Title: Proteome of mouse NIH3T3 fibroblasts in G1 phase (rows 1–376 of 6769)

NIH3T3 is an immortalised mouse embryonic fibroblast line that is often used as a model of a slowly cycling somatic cell. Asynchronously growing cells were fixed and stained, and cells in G1 phase were isolated by flow sorting on DNA content.

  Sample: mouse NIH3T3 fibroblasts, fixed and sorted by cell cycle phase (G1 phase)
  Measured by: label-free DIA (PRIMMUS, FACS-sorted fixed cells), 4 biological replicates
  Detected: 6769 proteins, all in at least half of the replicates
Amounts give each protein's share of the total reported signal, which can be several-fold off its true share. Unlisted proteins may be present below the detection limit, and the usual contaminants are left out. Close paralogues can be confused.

rank	symbol	protein	amount (%)	seen in
1	Actb/Actg1	Actin, cytoplasmic 1	4	4/4
2	H4c1	Histone H4	2.3	4/4
3	Eef1a1	Elongation factor 1-alpha 1	2	4/4
4	H2ax	Histone H2AX	2	4/4
5	Gapdh	Glyceraldehyde-3-phosphate dehydrogenase	1.6	4/4
6	H3c1/H3c2	Histone H3.1	1.5	4/4
7	S100a4	Protein S100-A4	1.3	4/4
8	H1-3	Histone H1.3	1.2	4/4
9	Vim	Vimentin	1.2	4/4
10	Hsp90ab1	Heat shock protein HSP 90-beta	1	4/4
11	H2bc3	Histone H2B type 1-B	0.85	4/4
12	Ppia	Peptidyl-prolyl cis-trans isomerase A	0.75	4/4
13	S100a6	Protein S100-A6	0.75	4/4
14	Nme2	Nucleoside diphosphate kinase B	0.63	4/4
15	Rps27a	Ubiquitin-ribosomal protein eS31 fusion protein	0.62	4/4
16	H1-5	Histone H1.5	0.62	4/4
17	Tubb5	Tubulin beta-5 chain	0.59	4/4
18	Pkm	Pyruvate kinase PKM	0.55	4/4
19	Hnrnpa2b1	Heterogeneous nuclear ribonucleoproteins A2/B1	0.52	4/4
20	Fau	Ubiquitin-like FUBI-ribosomal protein eS30 fusion protein	0.49	4/4
21	Lgals1	Galectin-1	0.48	4/4
22	Hspa8	Heat shock cognate 71 kDa protein	0.48	4/4
23	Tuba1a	Tubulin alpha-1A chain	0.47	4/4
24	Rps28	Small ribosomal subunit protein eS28	0.44	4/4
25	Eno1	Alpha-enolase	0.43	4/4
26	Rps6	Small ribosomal subunit protein eS6	0.43	4/4
27	Tuba4a	Tubulin alpha-4A chain	0.43	4/4
28	Npm1	Nucleophosmin	0.38	4/4
29	Tpm3	Tropomyosin alpha-3 chain	0.37	4/4
30	H1-4	Histone H1.4	0.37	4/4
31	Lmna	Prelamin-A/C	0.36	4/4
32	Ncl	Nucleolin	0.36	4/4
33	Rps14	Small ribosomal subunit protein uS11	0.36	4/4
34	Rps3	Small ribosomal subunit protein uS3	0.35	4/4
35	Anxa2	Annexin A2	0.33	4/4
36	Anxa1	Annexin A1	0.33	4/4
37	Pfn1	Profilin-1	0.32	4/4
38	Prdx1	Peroxiredoxin-1	0.32	4/4
39	Eef2	Elongation factor 2	0.32	4/4
40	Tpm1	Tropomyosin alpha-1 chain	0.3	4/4
41	Eif5a	Eukaryotic translation initiation factor 5A-1	0.3	4/4
42	Rps8	Small ribosomal subunit protein eS8	0.29	4/4
43	Atp5f1a	ATP synthase F(1) complex subunit alpha, mitochondrial	0.28	4/4
44	Rpl27a	Large ribosomal subunit protein uL15	0.28	4/4
45	Eif4a1	Eukaryotic initiation factor 4A-I	0.27	4/4
46	Rpl23a	Large ribosomal subunit protein uL23	0.26	4/4
47	Hnrnpa1	Heterogeneous nuclear ribonucleoprotein A1	0.26	4/4
48	Rpl14	Large ribosomal subunit protein eL14	0.26	4/4
49	S100a10	Protein S100-A10	0.26	4/4
50	Ran	GTP-binding nuclear protein Ran	0.26	4/4
51	Calr	Calreticulin	0.26	4/4
52	Hspd1	60 kDa heat shock protein, mitochondrial	0.25	4/4
53	Pdia3	Protein disulfide-isomerase A3	0.25	4/4
54	Hsp90b1	Endoplasmin	0.25	4/4
55	Rpl27	Large ribosomal subunit protein eL27	0.24	4/4
56	Hnrnpab	Heterogeneous nuclear ribonucleoprotein A/B	0.24	4/4
57	Rack1	Small ribosomal subunit protein RACK1	0.24	4/4
58	Rpl8	Large ribosomal subunit protein uL2	0.24	4/4
59	Rpl13	Large ribosomal subunit protein eL13	0.23	4/4
60	Rps3a	Small ribosomal subunit protein eS1	0.23	4/4
61	Eef1g	Elongation factor 1-gamma	0.23	4/4
62	Ldha	L-lactate dehydrogenase A chain	0.23	4/4
63	Hist1h2af	Histone H2A type 1-F	0.22	4/4
64	Rpl31	Large ribosomal subunit protein eL31	0.22	4/4
65	Rps7	Small ribosomal subunit protein eS7	0.22	4/4
66	Rtn4	Reticulon-4	0.22	4/4
67	Rpl17	Large ribosomal subunit protein uL22	0.22	4/4
68	Rps2	Small ribosomal subunit protein uS5	0.22	4/4
69	Rpl6	Large ribosomal subunit protein eL6	0.21	4/4
70	Myl6	Myosin light polypeptide 6	0.21	4/4
71	Rpl7	Large ribosomal subunit protein uL30	0.21	4/4
72	Rpl4	Large ribosomal subunit protein uL4	0.21	4/4
73	Hnrnpk	Heterogeneous nuclear ribonucleoprotein K	0.21	4/4
74	Rps9	Small ribosomal subunit protein uS4	0.21	4/4
75	Rps25	Small ribosomal subunit protein eS25	0.21	4/4
76	Rpl35	Large ribosomal subunit protein uL29	0.2	4/4
77	Rps26	Small ribosomal subunit protein eS26	0.2	4/4
78	Txn	Thioredoxin	0.2	4/4
79	Rpl7a	Large ribosomal subunit protein eL8	0.2	4/4
80	Tpm4	Tropomyosin alpha-4 chain	0.19	4/4
81	Atp5f1b	ATP synthase F(1) complex catalytic subunit beta, mitochondrial	0.19	4/4
82	Ywhae	14-3-3 protein epsilon	0.19	4/4
83	Myl12b	Myosin regulatory light chain 12B	0.19	4/4
84	Cfl1	Cofilin-1	0.19	4/4
85	Cyb5r3	NADH-cytochrome b5 reductase 3	0.19	4/4
86	Plec	Plectin	0.18	4/4
87	Pgk1	Phosphoglycerate kinase 1	0.18	4/4
88	Rpl11	Large ribosomal subunit protein uL5	0.18	4/4
89	Pik3ap1	Phosphoinositide 3-kinase adapter protein 1	0.18	4/4
90	Rps16	Small ribosomal subunit protein uS9	0.18	4/4
91	Rps11	Small ribosomal subunit protein uS17	0.18	4/4
92	Rps15a	Small ribosomal subunit protein uS8	0.18	4/4
93	Eef1b	Elongation factor 1-beta	0.18	4/4
94	Ybx1	Y-box-binding protein 1	0.17	4/4
95	Tubb6	Tubulin beta-6 chain	0.17	4/4
96	Rps18	Small ribosomal subunit protein uS13	0.17	4/4
97	Rpl22	Large ribosomal subunit protein eL22	0.16	4/4
98	Rplp2	Large ribosomal subunit protein P2	0.16	4/4
99	Rpl18	Large ribosomal subunit protein eL18	0.16	4/4
100	Cct8	T-complex protein 1 subunit theta	0.16	4/4
101	Msn	Moesin	0.16	4/4
102	Rpl10a	Large ribosomal subunit protein uL1	0.16	4/4
103	Myh9	Myosin-9	0.16	4/4
104	Rps4x	Small ribosomal subunit protein eS4	0.16	4/4
105	Rps19	Small ribosomal subunit protein eS19	0.16	4/4
106	Hsp90aa1	Heat shock protein HSP 90-alpha	0.16	4/4
107	Flnc	Filamin-C	0.16	4/4
108	Sfpq	Splicing factor, proline- and glutamine-rich	0.15	4/4
109	Rps12	Small ribosomal subunit protein eS12	0.15	4/4
110	Ywhag	14-3-3 protein gamma	0.15	4/4
111	Hspe1	10 kDa heat shock protein, mitochondrial	0.15	4/4
112	Rpl3	Large ribosomal subunit protein uL3	0.15	4/4
113	Rpl26	Large ribosomal subunit protein uL24	0.15	4/4
114	Rpsa	Small ribosomal subunit protein uS2	0.15	4/4
115	Rpl13a	Large ribosomal subunit protein uL13	0.14	4/4
116	Hint1	Adenosine 5'-monophosphoramidase HINT1	0.14	4/4
117	Rpl36	Large ribosomal subunit protein eL36	0.14	4/4
118	Serpinh1	Serpin H1	0.14	4/4
119	Rpl35a	Large ribosomal subunit protein eL33	0.14	4/4
120	Ywhaz	14-3-3 protein zeta/delta	0.14	4/4
121	Rps13	Small ribosomal subunit protein uS15	0.13	4/4
122	Slc25a5	ADP/ATP translocase 2	0.13	4/4
123	Srsf2	Serine/arginine-rich splicing factor 2	0.13	4/4
124	Canx	Calnexin	0.13	4/4
125	Rps20	Small ribosomal subunit protein uS10	0.13	4/4
126	Sfn	14-3-3 protein sigma	0.13	4/4
127	Actn4	Alpha-actinin-4	0.13	4/4
128	Hnrnpc	Heterogeneous nuclear ribonucleoproteins C1/C2	0.13	4/4
129	Serbp1	SERPINE1 mRNA-binding protein 1	0.12	4/4
130	Phgdh	D-3-phosphoglycerate dehydrogenase	0.12	4/4
131	Rpl24	Large ribosomal subunit protein eL24	0.12	4/4
132	Rpl12	Large ribosomal subunit protein uL11	0.12	4/4
133	Rpl34	Large ribosomal subunit protein eL34	0.12	4/4
134	Ddx5	Probable ATP-dependent RNA helicase DDX5	0.12	4/4
135	Fus	RNA-binding protein FUS	0.12	4/4
136	Cct3	T-complex protein 1 subunit gamma	0.12	4/4
137	Fbl	rRNA 2'-O-methyltransferase fibrillarin	0.12	4/4
138	Pabpc1	Polyadenylate-binding protein 1	0.12	4/4
139	Prdx6	Peroxiredoxin-6	0.12	4/4
140	Rpl19	Large ribosomal subunit protein eL19	0.11	4/4
141	H2az1/H2az2	Histone H2A.Z	0.11	4/4
142	Sub1	Activated RNA polymerase II transcriptional coactivator p15	0.11	4/4
143	Aldoa	Fructose-bisphosphate aldolase A	0.11	4/4
144	P4hb	Protein disulfide-isomerase	0.11	4/4
145	Esd	S-formylglutathione hydrolase	0.11	4/4
146	Rplp0	Large ribosomal subunit protein uL10	0.11	4/4
147	Snrpd3	Small nuclear ribonucleoprotein Sm D3	0.11	4/4
148	Naca	Nascent polypeptide-associated complex subunit alpha, muscle-specific form	0.11	4/4
149	Pgam1	Phosphoglycerate mutase 1	0.11	4/4
150	Gsto1	Glutathione S-transferase omega-1	0.11	4/4
151	Cct4	T-complex protein 1 subunit delta	0.11	4/4
152	Hspa5	Endoplasmic reticulum chaperone BiP	0.11	4/4
153	Flna	Filamin-A	0.1	4/4
154	Mdh2	Malate dehydrogenase, mitochondrial	0.1	4/4
155	Hnrnpu	Heterogeneous nuclear ribonucleoprotein U	0.1	4/4
156	Zyx	Zyxin	0.1	4/4
157	Tpm2	Tropomyosin beta chain	0.1	4/4
158	Cpap	Centrosomal P4.1-associated protein	0.1	2/4
159	Cct6a	T-complex protein 1 subunit zeta	0.1	4/4
160	Rps21	Small ribosomal subunit protein eS21	0.1	4/4
161	Rpl5	Large ribosomal subunit protein uL18	0.1	4/4
162	Eef1d	Elongation factor 1-delta	0.1	4/4
163	Srsf1	Serine/arginine-rich splicing factor 1	0.099	4/4
164	Col1a2	Collagen alpha-2(I) chain	0.096	4/4
165	Rpl15	Large ribosomal subunit protein eL15	0.096	4/4
166	Ppib	Peptidyl-prolyl cis-trans isomerase B	0.096	4/4
167	Anxa5	Annexin A5	0.096	4/4
168	S100a11	Protein S100-A11	0.095	4/4
169	Hmgb1	High mobility group protein B1	0.094	4/4
170	Hdgf	Hepatoma-derived growth factor	0.092	4/4
171	Snrpb	Small nuclear ribonucleoprotein-associated protein B	0.092	4/4
172	Tagln2	Transgelin-2	0.091	4/4
173	Gsn	Gelsolin	0.09	4/4
174	Calu	Calumenin	0.089	4/4
175	Hmga1	High mobility group protein HMG-I/HMG-Y	0.088	4/4
176	Rpl9	Large ribosomal subunit protein uL6	0.088	4/4
177	Hnrnpd	Heterogeneous nuclear ribonucleoprotein D0	0.088	4/4
178	Cavin1	Caveolae-associated protein 1	0.087	4/4
179	Clic1	Chloride intracellular channel protein 1	0.087	4/4
180	Rpl28	Large ribosomal subunit protein eL28	0.086	4/4
181	Mif	Macrophage migration inhibitory factor	0.085	4/4
182	Vcp	Transitional endoplasmic reticulum ATPase	0.084	4/4
183	Cct5	T-complex protein 1 subunit epsilon	0.084	4/4
184	Hnrnpm	Heterogeneous nuclear ribonucleoprotein M	0.084	4/4
185	Cnn3	Calponin-3	0.083	4/4
186	Hnrnpa3	Heterogeneous nuclear ribonucleoprotein A3	0.082	4/4
187	Pebp1	Phosphatidylethanolamine-binding protein 1	0.082	4/4
188	Fscn1	Fascin	0.082	4/4
189	H1-2	Histone H1.2	0.082	4/4
190	Nme1	Nucleoside diphosphate kinase A	0.082	4/4
191	Eif1	Eukaryotic translation initiation factor 1	0.081	4/4
192	Cct7	T-complex protein 1 subunit eta	0.081	4/4
193	Stip1	Stress-induced-phosphoprotein 1	0.08	4/4
194	G3bp1	Ras GTPase-activating protein-binding protein 1	0.08	4/4
195	Mybbp1a	Myb-binding protein 1A	0.08	4/4
196	Alyref	THO complex subunit 4	0.079	4/4
197	Vcl	Vinculin	0.079	4/4
198	Rac1	Ras-related C3 botulinum toxin substrate 1	0.079	4/4
199	Rps23	Small ribosomal subunit protein uS12	0.078	4/4
200	Arhgdia	Rho GDP-dissociation inhibitor 1	0.078	4/4
201	Trim28	Transcription intermediary factor 1-beta	0.077	4/4
202	Hspa9	Stress-70 protein, mitochondrial	0.077	4/4
203	Cox5a	Cytochrome c oxidase subunit 5A, mitochondrial	0.077	4/4
204	Nono	Non-POU domain-containing octamer-binding protein	0.076	4/4
205	Ckap4	Cytoskeleton-associated protein 4	0.076	4/4
206	Rpl18a	Large ribosomal subunit protein eL20	0.076	4/4
207	Rps10	Small ribosomal subunit protein eS10	0.076	4/4
208	Tubb4b	Tubulin beta-4B chain	0.075	4/4
209	Sepsecs	O-phosphoseryl-tRNA(Sec) selenium transferase	0.075	4/4
210	Rpl23	Large ribosomal subunit protein uL14	0.075	4/4
211	Nup85	Nuclear pore complex protein Nup85	0.075	4/4
212	Phb1	Prohibitin 1	0.074	4/4
213	Cct2	T-complex protein 1 subunit beta	0.074	4/4
214	Prdx2	Peroxiredoxin-2	0.074	4/4
215	Ddx39b	Spliceosome RNA helicase Ddx39b	0.073	4/4
216	Tkt	Transketolase	0.073	4/4
217	Rps15	Small ribosomal subunit protein uS19	0.073	4/4
218	C1qbp	Complement component 1 Q subcomponent-binding protein, mitochondrial	0.073	4/4
219	Pcna	Proliferating cell nuclear antigen	0.073	4/4
220	Cdk1	Cyclin-dependent kinase 1	0.071	4/4
221	Nap1l1	Nucleosome assembly protein 1-like 1	0.071	4/4
222	Rpl21	Large ribosomal subunit protein eL21	0.071	4/4
223	Kpnb1	Importin subunit beta-1	0.071	4/4
224	Mtco2	Cytochrome c oxidase subunit 2	0.071	4/4
225	Cs	Citrate synthase, mitochondrial	0.071	4/4
226	Srsf7	Serine/arginine-rich splicing factor 7	0.071	4/4
227	Akr1b1	Aldo-keto reductase family 1 member B1	0.071	4/4
228	Pcbp1	Poly(rC)-binding protein 1	0.07	4/4
229	Cap1	Adenylyl cyclase-associated protein 1	0.069	4/4
230	Arf4	ADP-ribosylation factor 4	0.068	4/4
231	Idh2	Isocitrate dehydrogenase [NADP], mitochondrial	0.068	4/4
232	Snd1	Staphylococcal nuclease domain-containing protein 1	0.068	4/4
233	Eif4b	Eukaryotic translation initiation factor 4B	0.067	4/4
234	Pcbp2	Poly(rC)-binding protein 2	0.067	4/4
235	Atp5mg	ATP synthase F(0) complex subunit g, mitochondrial	0.066	4/4
236	Taldo1	Transaldolase	0.066	4/4
237	Arpc4	Actin-related protein 2/3 complex subunit 4	0.066	4/4
238	Ybx3	Y-box-binding protein 3	0.065	4/4
239	Sumo2	Small ubiquitin-related modifier 2	0.065	4/4
240	St13	Hsc70-interacting protein	0.065	4/4
241	Tpi1	Triosephosphate isomerase	0.065	4/4
242	Ahcy	Adenosylhomocysteinase	0.065	4/4
243	Shmt2	Serine hydroxymethyltransferase, mitochondrial	0.065	4/4
244	Asns	Asparagine synthetase [glutamine-hydrolyzing]	0.064	4/4
245	Pdlim1	PDZ and LIM domain protein 1	0.063	4/4
246	Actn1	Alpha-actinin-1	0.063	4/4
247	Hnrnpf	Heterogeneous nuclear ribonucleoprotein F	0.063	4/4
248	Syncrip	Heterogeneous nuclear ribonucleoprotein Q	0.063	4/4
249	Atp5pd	ATP synthase peripheral stalk subunit d, mitochondrial	0.062	4/4
250	Cox5b	Cytochrome c oxidase subunit 5B, mitochondrial	0.062	4/4
251	Rbm3	RNA-binding protein 3	0.062	4/4
252	Lrrc59	Leucine-rich repeat-containing protein 59	0.061	4/4
253	Ptbp2	Polypyrimidine tract-binding protein 2	0.061	4/4
254	Lasp1	LIM and SH3 domain protein 1	0.061	4/4
255	Rpl10	Large ribosomal subunit protein uL16	0.06	4/4
256	Ranbp1	Ran-specific GTPase-activating protein	0.06	4/4
257	Col1a1	Collagen alpha-1(I) chain	0.06	4/4
258	Slc25a3	Solute carrier family 25 member 3	0.058	4/4
259	Psma1	Proteasome subunit alpha type-1	0.058	4/4
260	Snrpe	Small nuclear ribonucleoprotein E	0.058	4/4
261	Rab7a	Ras-related protein Rab-7a	0.058	4/4
262	Phb2	Prohibitin-2	0.058	4/4
263	Rpl38	Large ribosomal subunit protein eL38	0.057	4/4
264	Nedd4	E3 ubiquitin-protein ligase NEDD4	0.057	4/4
265	Mtap	S-methyl-5'-thioadenosine phosphorylase	0.057	4/4
266	Atp5f1d	ATP synthase F(1) complex subunit delta, mitochondrial	0.057	4/4
267	Ewsr1	RNA-binding protein EWS	0.056	4/4
268	Pdia6	Protein disulfide-isomerase A6	0.056	4/4
269	Gdi2	Rab GDP dissociation inhibitor beta	0.056	4/4
270	Ube2n	Ubiquitin-conjugating enzyme E2 N	0.056	4/4
271	Snrpd2	Small nuclear ribonucleoprotein Sm D2	0.056	4/4
272	Arf5	ADP-ribosylation factor 5	0.055	4/4
273	Srsf6	Serine/arginine-rich splicing factor 6	0.055	4/4
274	Tcp1	T-complex protein 1 subunit alpha	0.055	4/4
275	Anxa3	Annexin A3	0.054	4/4
276	Srsf3	Serine/arginine-rich splicing factor 3	0.054	4/4
277	Eif4h	Eukaryotic translation initiation factor 4H	0.054	4/4
278	Ptbp1	Polypyrimidine tract-binding protein 1	0.053	4/4
279	Rps24	Small ribosomal subunit protein eS24	0.053	4/4
280	Rpn1	Dolichyl-diphosphooligosaccharide--protein glycosyltransferase subunit 1	0.053	4/4
281	Khdrbs1	KH domain-containing, RNA-binding, signal transduction-associated protein 1	0.053	4/4
282	Hspa4	Heat shock 70 kDa protein 4	0.053	4/4
283	Cltc	Clathrin heavy chain 1	0.053	4/4
284	Ube2d3	Ubiquitin-conjugating enzyme E2 D3	0.053	4/4
285	Fasn	Fatty acid synthase	0.052	4/4
286	Prdx4	Peroxiredoxin-4	0.052	4/4
287	Khsrp	Far upstream element-binding protein 2	0.052	4/4
288	Rab11b	Ras-related protein Rab-11B	0.052	4/4
289	Ehd1	EH domain-containing protein 1	0.052	4/4
290	Psat1	Phosphoserine aminotransferase	0.052	4/4
291	Myh10	Myosin-10	0.052	4/4
292	Wdr1	WD repeat-containing protein 1	0.051	4/4
293	Rpl32	Large ribosomal subunit protein eL32	0.051	4/4
294	Mdh1	Malate dehydrogenase, cytoplasmic	0.051	4/4
295	Paics	Bifunctional phosphoribosylaminoimidazole carboxylase/phosphoribosylaminoimidazole succinocarboxamide synthetase	0.051	4/4
296	Rps17	Small ribosomal subunit protein eS17	0.051	4/4
297	Rbmxl1	RNA binding motif protein, X-linked-like-1	0.051	4/4
298	Ywhab	14-3-3 protein beta/alpha	0.051	4/4
299	Ptges3	Prostaglandin E synthase 3	0.051	4/4
300	Ganab	Neutral alpha-glucosidase AB	0.051	4/4
301	Ywhah	14-3-3 protein eta	0.05	4/4
302	Dpysl2	Dihydropyrimidinase-related protein 2	0.05	4/4
303	Cttn	Src substrate cortactin	0.05	4/4
304	Flnb	Filamin-B	0.05	4/4
305	Rps5	Small ribosomal subunit protein uS7	0.05	4/4
306	Pdap1	28 kDa heat- and acid-stable phosphoprotein	0.05	4/4
307	Hnrnpa0	Heterogeneous nuclear ribonucleoprotein A0	0.05	4/4
308	Septin7	Septin-7	0.049	4/4
309	Gnai2	Guanine nucleotide-binding protein G(i) subunit alpha-2	0.049	4/4
310	Capg	Macrophage-capping protein	0.048	4/4
311	Atp1a1	Sodium/potassium-transporting ATPase subunit alpha-1	0.048	4/4
312	Timm13	Mitochondrial import inner membrane translocase subunit Tim13	0.048	4/4
313	Pdia4	Protein disulfide-isomerase A4	0.048	4/4
314	Pa2g4	Proliferation-associated protein 2G4	0.048	4/4
315	Rplp1	Large ribosomal subunit protein P1	0.047	4/4
316	Elob	Elongin-B	0.047	4/4
317	Lmnb1	Lamin-B1	0.046	4/4
318	Lmnb2	Lamin-B2	0.046	4/4
319	Glud1	Glutamate dehydrogenase 1, mitochondrial	0.046	4/4
320	Fkbp3	Peptidyl-prolyl cis-trans isomerase FKBP3	0.046	4/4
321	Mtpn	Myotrophin	0.045	4/4
322	Gnb1	Guanine nucleotide-binding protein G(I)/G(S)/G(T) subunit beta-1	0.045	4/4
323	Atp5mf	ATP synthase F(0) complex subunit f, mitochondrial	0.045	4/4
324	Rbbp7	Histone-binding protein RBBP7	0.045	4/4
325	Psma4	Proteasome subunit alpha type-4	0.045	4/4
326	Cycs	Cytochrome c, somatic	0.045	4/4
327	Caprin1	Caprin-1	0.045	4/4
328	Cacybp	Calcyclin-binding protein	0.044	4/4
329	Rhoa	Transforming protein RhoA	0.044	4/4
330	Nmt1	Glycylpeptide N-tetradecanoyltransferase 1	0.044	4/4
331	Prkcsh	Glucosidase 2 subunit beta	0.044	4/4
332	Abracl	Costars family protein ABRACL	0.044	4/4
333	Ddx21	Nucleolar RNA helicase 2	0.044	4/4
334	Oat	Ornithine aminotransferase, mitochondrial	0.044	4/4
335	Nolc1	Nucleolar and coiled-body phosphoprotein 1	0.044	4/4
336	Got2	Aspartate aminotransferase, mitochondrial	0.043	4/4
337	Rpl22l1	Ribosomal protein eL22-like 1	0.043	4/4
338	Capzb	F-actin-capping protein subunit beta	0.043	4/4
339	Slc25a4	ADP/ATP translocase 1	0.043	4/4
340	Vapa	Vesicle-associated membrane protein-associated protein A	0.043	4/4
341	Cox4i1	Cytochrome c oxidase subunit 4 isoform 1, mitochondrial	0.043	4/4
342	Ssr1	Translocon-associated protein subunit alpha	0.043	4/4
343	Fkbp9	Peptidyl-prolyl cis-trans isomerase FKBP9	0.043	4/4
344	Txnl1	Thioredoxin-like protein 1	0.042	4/4
345	Rad23b	UV excision repair protein RAD23 homolog B	0.042	4/4
346	Cox6c	Cytochrome c oxidase subunit 6C	0.042	4/4
347	Ywhaq	14-3-3 protein theta	0.042	4/4
348	Tagln	Transgelin	0.042	4/4
349	Etfa	Electron transfer flavoprotein subunit alpha, mitochondrial	0.042	4/4
350	Calm1/Calm2/Calm3	Calmodulin-1	0.042	4/4
351	Mat2a	S-adenosylmethionine synthase isoform type-2	0.042	4/4
352	Park7	Parkinson disease protein 7 homolog	0.042	4/4
353	Myof	Myoferlin	0.042	4/4
354	Oxct1	Succinyl-CoA:3-ketoacid coenzyme A transferase 1, mitochondrial	0.041	4/4
355	Iqgap1	Ras GTPase-activating-like protein IQGAP1	0.041	4/4
356	Magoh/Magohb	Protein mago nashi homolog	0.041	4/4
357	Skp1	S-phase kinase-associated protein 1	0.041	4/4
358	Gstp1	Glutathione S-transferase P 1	0.041	4/4
359	Nasp	Nuclear autoantigenic sperm protein	0.041	4/4
360	Npepps	Puromycin-sensitive aminopeptidase	0.041	4/4
361	Rpl29	Large ribosomal subunit protein eL29	0.041	4/4
362	Aco2	Aconitate hydratase, mitochondrial	0.041	4/4
363	Lcp1	Plastin-2	0.041	4/4
364	Ndufa4	Cytochrome c oxidase subunit NDUFA4	0.041	4/4
365	Mthfd1	C-1-tetrahydrofolate synthase, cytoplasmic	0.041	4/4
366	H1-0	Histone H1.0	0.041	4/4
367	Lgals3	Galectin-3	0.041	4/4
368	Vat1	Synaptic vesicle membrane protein VAT-1 homolog	0.04	4/4
369	Bzw1	eIF5-mimic protein 2	0.04	4/4
370	Eif2s2	Eukaryotic translation initiation factor 2 subunit 2	0.04	4/4
371	Dstn	Destrin	0.04	4/4
372	Xpnpep1	Xaa-Pro aminopeptidase 1	0.04	4/4
373	Dync1h1	Cytoplasmic dynein 1 heavy chain 1	0.04	4/4
374	Psmc3	26S proteasome regulatory subunit 6A	0.04	4/4
375	Papss1	Bifunctional 3'-phosphoadenosine 5'-phosphosulfate synthase 1	0.04	4/4
376	Psmc1	26S proteasome regulatory subunit 4	0.039	4/4

Alongside histones and housekeeping proteins, fibroblast-type proteins rank high, including S100-A4 (also called fibroblast-specific protein 1), S100-A6, vimentin, galectin-1, annexins A1 and A2, and tropomyosins.